Title: Pseudomonas putida rsmH, Ribosomal RNA small subunit methyltransferase H [Q88N84]

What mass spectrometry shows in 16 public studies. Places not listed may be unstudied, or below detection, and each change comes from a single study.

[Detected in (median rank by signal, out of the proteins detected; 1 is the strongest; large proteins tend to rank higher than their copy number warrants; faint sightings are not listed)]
  cultured cells; rank 730 of 2000 (16 studies, middle half 630 to 1000)

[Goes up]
  24 h vs 8 h in deepwell plates — Pseudomonas putida KT2440 engineered strain 2595 — 1.9× (n=3)
  24 h vs 8 h in tubes — Pseudomonas putida KT2440 engineered strain 2595 — 1.7× (n=3)
  48 h vs 8 h in tubes — Pseudomonas putida KT2440 engineered strain 2595 — 2.6× (n=3)

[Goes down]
  acetate vs glucose as carbon source — Pseudomonas putida KT2440 wild-type strain cultures — 1.6× (n=3)